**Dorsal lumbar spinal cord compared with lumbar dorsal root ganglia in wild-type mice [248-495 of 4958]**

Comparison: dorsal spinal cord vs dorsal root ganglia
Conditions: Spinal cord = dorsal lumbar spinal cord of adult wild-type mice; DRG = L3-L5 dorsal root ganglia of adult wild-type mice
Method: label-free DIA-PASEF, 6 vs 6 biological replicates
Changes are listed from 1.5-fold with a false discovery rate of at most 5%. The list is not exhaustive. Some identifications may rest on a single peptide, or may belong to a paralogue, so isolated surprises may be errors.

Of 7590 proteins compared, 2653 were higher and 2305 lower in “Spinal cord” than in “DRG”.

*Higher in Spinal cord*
Enpp6	17×, 6/6 agree
Prrt2	17×, 6/6 agree
Lyar	17×, 6/6 agree
Tppp	17×, 6/6 agree
Hpcal4/Vsnl1	17×, 6/6 agree
Rasgrf2	16×, 6/6 agree
Sv2c	16×, 6/6 agree
Hapln1	16×, 6/6 agree
Fbxo41	16×, 6/6 agree
Syt2	16×, 6/6 agree
Nova1	16×, 6/6 agree
Ak4	16×, 6/6 agree
Syt1/Syt2	16×, 6/6 agree
Syp	15×, 6/6 agree
Syn1/Syn2	15×, 6/6 agree
Mrps27	15×, 6/6 agree
Setdb1	15×, 6/6 agree
Nek4	14×, 6/6 agree
Mkrn2	14×, 6/6 agree
Slc2a3	14×, 6/6 agree
Dcun1d3	14×, 6/6 agree
Faim2	14×, 6/6 agree
Snap25	14×, 6/6 agree
Cadps2	14×, 6/6 agree
Slc8a2	13×, 6/6 agree
Sh3d21	13×, 6/6 agree
Gpm6a	13×, 6/6 agree
Pgbd5	13×, 6/6 agree
Sfxn5	13×, 6/6 agree
Ntm	13×, 6/6 agree
Aifm3	12×, 6/6 agree
Smndc1	12×, 6/6 agree
Camkv	12×, 6/6 agree
Tmem163	12×, 6/6 agree
Gria3	12×, 6/6 agree
Slc13a3	12×, 6/6 agree
Il33	12×, 6/6 agree
Ptprn2	12×, 6/6 agree
Scn1b	12×, 6/6 agree
Ncan	11×, 6/6 agree
Rab35	11×, 6/6 agree
Calb2	11×, 6/6 agree
Iqsec3	11×, 6/6 agree
Cit	11×, 6/6 agree
Camkk2	11×, 6/6 agree
Mrpl32	11×, 6/6 agree
Pygm	11×, 6/6 agree
Gad2	11×, 6/6 agree
Plcl2	11×, 6/6 agree
Cntn1	11×, 6/6 agree
Aldh5a1	11×, 6/6 agree
Ndufa3	11×, 6/6 agree
Ngdn	10×, 6/6 agree
Dnajc5	10×, 6/6 agree
Srrm1	10×, 6/6 agree
Kcnc1	10×, 6/6 agree
Syngr3	10×, 6/6 agree
Sirt2	10×, 6/6 agree
Sepsecs	10×, 6/6 agree
Atp12a	10×, 5/5 agree
Atp1b2	10×, 6/6 agree
Atp2b2	10×, 6/6 agree

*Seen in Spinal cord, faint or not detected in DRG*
Nbeal2	5/6 replicates
Nlgn4l	6/6 replicates
Atg9a	6/6 replicates
Gabrb3	6/6 replicates
Gabrb2	6/6 replicates
Dao	6/6 replicates
Svop	6/6 replicates
Rgs17	6/6 replicates
Sh3rf3	6/6 replicates
Rasgrf1	6/6 replicates
Cldn10	6/6 replicates
Evi2a	6/6 replicates
Unc13a/Unc13c	6/6 replicates
Mb21d2	6/6 replicates
Synj2	6/6 replicates
Cryga/Crygd/Cryge/…	6/6 replicates
Rab37	6/6 replicates
Mab21l1/Mab21l2	6/6 replicates
Elfn2	6/6 replicates
Lysmd1/Lysmd2	6/6 replicates
Cpne5/Cpne8/Cpne9	6/6 replicates
Hap1	6/6 replicates
Tpbg	6/6 replicates
Slc4a8	6/6 replicates
Brinp1	6/6 replicates
Penk	6/6 replicates
Plppr3	6/6 replicates
Cspg5	6/6 replicates
Phlpp1	6/6 replicates
Cnnm1	6/6 replicates
Hsd11b1	6/6 replicates
Lrrc7	6/6 replicates
Baiap3	6/6 replicates
Slc2a13	6/6 replicates
Ttyh3	6/6 replicates
Appbp2	6/6 replicates
Heph	6/6 replicates
Tnc	6/6 replicates
Olfm2	6/6 replicates
Rasgrp2	6/6 replicates
Knl1	5/6 replicates
Bmp7	6/6 replicates
Cbln1/Cbln2	5/6 replicates
Myh1/Myh4/Myh8	6/6 replicates
Slc6a4	6/6 replicates
Ubxn2b	6/6 replicates
Trpm1	6/6 replicates
Gabrg2	6/6 replicates
Ttyh2	6/6 replicates
Slc6a7	6/6 replicates
Gpc5	6/6 replicates
Shmt1/Shmt2	5/6 replicates
Fan1	6/6 replicates
Elfn1	6/6 replicates
Psd2	6/6 replicates
Kcnd2	6/6 replicates
Cbs	6/6 replicates
Cntn4	6/6 replicates
Dlgap3	6/6 replicates
Ajm1	6/6 replicates
Prrt3	6/6 replicates
Cnr1	6/6 replicates

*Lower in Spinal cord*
Cul7	10×, 6/6 agree
Nedd4	10×, 6/6 agree
Polr2g	10×, 6/6 agree
Rai14	10×, 3/3 agree
Golim4	10×, 5/5 agree
S100a6	10×, 6/6 agree
Ift80	10×, 2/2 agree
Ngp	10×, 6/6 agree
Ids	10×, 6/6 agree
Baz1b	10×, 6/6 agree
Fabp7	10×, 6/6 agree
Cdh1	9.9×, 6/6 agree
Col12a1	9.9×, 6/6 agree
Hook2	9.9×, 6/6 agree
Lama2	9.9×, 6/6 agree
Itgb3	9.8×, 6/6 agree
Ppfibp1	9.8×, 6/6 agree
Slc22a18	9.8×, 5/5 agree
Col18a1	9.7×, 6/6 agree
Cul9	9.6×, 6/6 agree
Tmsb4x	9.4×, 6/6 agree
Abca8b	9.4×, 6/6 agree
Prkcd	9.4×, 6/6 agree
Cavin1	9.2×, 6/6 agree
Col4a2	9.2×, 6/6 agree
Prx	9×, 6/6 agree
Cdk7	8.9×, 6/6 agree
Cav1	8.7×, 6/6 agree
Itga7	8.7×, 6/6 agree
Coa3	8.6×, 6/6 agree
Ssh2	8.5×, 6/6 agree
Nol7	8.4×, 6/6 agree
Ctsl	8.4×, 6/6 agree
Lamc1	8.4×, 6/6 agree
Colgalt1	8.3×, 6/6 agree
Gng2	8.3×, 5/5 agree
Sync	8.3×, 4/4 agree
Rcn3	8.3×, 5/5 agree
Ighg	8.2×, 3/3 agree
Syne2	8.2×, 6/6 agree
Purg	8.2×, 6/6 agree
Gemin5	8.2×, 6/6 agree
Myo1c	8.1×, 6/6 agree
Nid1	8.1×, 6/6 agree
Tapbp	8×, 6/6 agree
Chd2	7.9×, 5/5 agree
Nacad	7.9×, 6/6 agree
Mbnl2	7.9×, 3/3 agree
Ddx58	7.9×, 6/6 agree
Sec61g	7.6×, 2/2 agree
Galnt17	7.6×, 6/6 agree
Ehhadh	7.5×, 6/6 agree
Ints6	7.5×, 6/6 agree
F13a1	7.5×, 6/6 agree
Itih2	7.5×, 6/6 agree
Kiaa0319	7.4×, 5/5 agree
Mfap4	7.4×, 2/2 agree
Plg	7.4×, 6/6 agree
Itga6	7.4×, 6/6 agree
Bgn	7.4×, 6/6 agree
Abca6/Abca9	7.3×, 6/6 agree
Dnajb11	7.3×, 6/6 agree

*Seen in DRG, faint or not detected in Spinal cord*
Frmd6	6/6 replicates
Mrc1	6/6 replicates
Ptpn13	6/6 replicates
Slc12a7	6/6 replicates
Slc66a2	6/6 replicates
Xpnpep2	6/6 replicates
Aebp1	6/6 replicates
C8a	6/6 replicates
Fbp1	6/6 replicates
Nek6/Nek7	6/6 replicates
Rbms1	6/6 replicates
Tmprss11b	6/6 replicates
Col11a1	6/6 replicates
Tor3a	6/6 replicates
Trim44	5/6 replicates
Glce	6/6 replicates
Smoc2	6/6 replicates
Ighv1-61/Ighv1-62-3/Ighv1-72	6/6 replicates
Naalad2	6/6 replicates
Emilin1	6/6 replicates
Tgfbr3	6/6 replicates
Scn11a	6/6 replicates
H2-Ab1	6/6 replicates
Ppp1r1c	6/6 replicates
Nr2f2	6/6 replicates
Fam114a1	6/6 replicates
Scn10a	6/6 replicates
P2rx3	6/6 replicates
Colgalt2	6/6 replicates
Ltf	6/6 replicates
Stat5a/Stat5b	6/6 replicates
Kiaa2013	6/6 replicates
Olfml3	6/6 replicates
Osmr	6/6 replicates
Ptges	6/6 replicates
Stra6	5/6 replicates
Comp/Thbs4	6/6 replicates
Plvap	6/6 replicates
Mlip	6/6 replicates
Slc1a5	6/6 replicates
Eif2ak3	6/6 replicates
Ccpg1	6/6 replicates
Cfi	6/6 replicates
Tnfaip8l1	6/6 replicates
Fads3	6/6 replicates
Fam216a	5/6 replicates
Micall2	6/6 replicates
Def6	6/6 replicates
Igk-V19-17	6/6 replicates
Serpina3m	6/6 replicates
Gimap4	6/6 replicates
Steap4	6/6 replicates
Mxra8	6/6 replicates
Notch2	6/6 replicates
Tmem104	6/6 replicates
Inmt	6/6 replicates
Arhgap31	6/6 replicates
Mad2l1	6/6 replicates
Them5	6/6 replicates
Ptpn12	6/6 replicates
Brk1	6/6 replicates
Lef1/Tcf7/Tcf7l1/…	6/6 replicates